Title: G3BP1 proximity proteome in mouse 17Cl1 fibroblasts after stress granule disassembly in Semliki Forest virus versus mouse hepatitis virus infection

Mouse 17Cl1 fibroblasts expressing a G3BP1-APEX2-GFP fusion were infected with Semliki Forest virus (SFV, an alphavirus) or mouse hepatitis virus (MHV, a coronavirus). A brief APEX2 reaction with biotin phenol and hydrogen peroxide tags proteins close to G3BP1, which were then pulled down with streptavidin. Labeling was done after virus-induced stress granules had dissolved: 9 h after SFV and 14 h after MHV infection.

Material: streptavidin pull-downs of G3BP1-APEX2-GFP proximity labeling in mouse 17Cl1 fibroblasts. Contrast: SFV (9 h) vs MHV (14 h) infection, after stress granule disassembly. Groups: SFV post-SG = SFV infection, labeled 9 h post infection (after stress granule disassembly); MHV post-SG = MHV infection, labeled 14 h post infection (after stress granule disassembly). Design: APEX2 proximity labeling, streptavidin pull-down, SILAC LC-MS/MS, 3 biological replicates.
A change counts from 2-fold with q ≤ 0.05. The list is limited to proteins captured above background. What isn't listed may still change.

Of 1681 proteins tested, 27 were higher and 8 lower in “SFV post-SG” than in “MHV post-SG”.

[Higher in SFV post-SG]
Heterogeneous nuclear ribonucleoproteins A2/B1 (Hnrnpa2b1): 4.9-fold, 3/3 agree, q=0.01; Heterogeneous nuclear ribonucleoprotein A/B (Hnrnpab): 4.4-fold, 3/3 agree, q=0.01; Heterogeneous nuclear ribonucleoprotein A0 (Hnrnpa0): 4.2-fold, 3/3 agree, q=0.01; Heterogeneous nuclear ribonucleoprotein K (Hnrnpk): 3.2-fold, 3/3 agree, q=0.01; Calponin-3 (Cnn3): 3.2-fold, 3/3 agree, q=0.01; Alpha-actinin-4 (Actn4): 3.1-fold, 3/3 agree, q=0.01; Calponin-2 (Cnn2): 2.9-fold, 3/3 agree, q=0.01; Heterogeneous nuclear ribonucleoprotein A3 (Hnrnpa3): 2.9-fold, 3/3 agree, q=0.01; Filamin-C (Flnc): 2.8-fold, 3/3 agree, q=0.01; Epiplakin (Eppk1): 2.7-fold, 3/3 agree, q=0.01.
Annexin A1 (Anxa1): 2.5-fold, 3/3 agree, q=0.01; Filamin, alpha (Flna): 2.5-fold, 3/3 agree, q=0.01; LIM and SH3 domain protein 1 (Lasp1): 2.5-fold, 3/3 agree, q=0.01; AHNAK nucleoprotein 2 (Ahnak2): 2.4-fold, 3/3 agree, q=0.01; Annexin A2 (Anxa2): 2.4-fold, 3/3 agree, q=0.01; Vacuolar protein sorting-associated protein VTA1 homolog (Vta1): 2.4-fold, 3/3 agree, q=0.02; Filamin-B (Flnb): 2.4-fold, 3/3 agree, q=0.01; Heterogeneous nuclear ribonucleoprotein A1 (Hnrnpa1): 2.3-fold, 3/3 agree, q=0.01; Galectin-3 (Lgals3): 2.2-fold, 3/3 agree, q=0.02; Programmed cell death 6-interacting protein (Pdcd6ip): 2.2-fold, 3/3 agree, q=0.02.
Ubiquitin-ribosomal protein eS31 fusion protein (Rps27a/Ubc/Ubb): 2.2-fold, 3/3 agree, q=0.02; Plectin (Plec): 2.2-fold, 3/3 agree, q=0.01; Annexin A3 (Anxa3): 2.1-fold, 3/3 agree, q=0.01; Talin-1 (Tln1): 2.1-fold, 3/3 agree, q=0.03; 14-3-3 protein zeta/delta (Ywhaz): 2.1-fold, 3/3 agree, q=0.02; Thioredoxin (Txn): 2.1-fold, 3/3 agree, q=0.02; E3 ubiquitin-protein ligase NEDD4-like (Nedd4l): 2-fold, 3/3 agree, q=0.02.

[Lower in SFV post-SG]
Integrin alpha-V (Itgav): 2.6-fold, 3/3 agree, q=0.009; RNA-binding protein FXR1 (Fxr1): 2.6-fold, 3/3 agree, q=0.02; Stress-70 protein, mitochondrial (Hspa9): 2.2-fold, 3/3 agree, q=0.02; Laminin subunit beta-2 (Lamb2): 2.1-fold, 3/3 agree, q=0.01; Large ribosomal subunit protein uL2 (Rpl8): 2.1-fold, 2/2 agree, q=0.02; Laminin subunit gamma-1 (Lamc1): 2.1-fold, 3/3 agree, q=0.01; Large ribosomal subunit protein uL15 (Rpl27a): 2.1-fold, 3/3 agree, q=0.02; Monofunctional C1-tetrahydrofolate synthase, mitochondrial (Mthfd1l): 2-fold, 3/3 agree, q=0.02.

In SFV-infected cells G3BP1's neighbourhood is richer in hnRNP A/B-family proteins and hnRNP K, in actin-binding proteins (filamins A, B and C, calponins 2 and 3, alpha-actinin-4, talin-1, plectin), in annexins A1–A3, and in the ESCRT-associated proteins ALIX (Pdcd6ip) and VTA1. Lower in SFV are type I collagens, laminins, procollagen C-endopeptidase enhancer and integrin alpha-V, which are secretory or surface proteins probably captured in the background, as well as the G3BP-associated RNA-binding protein FXR1. Time since infection differs between the two viruses, and late infection brings cytopathic changes.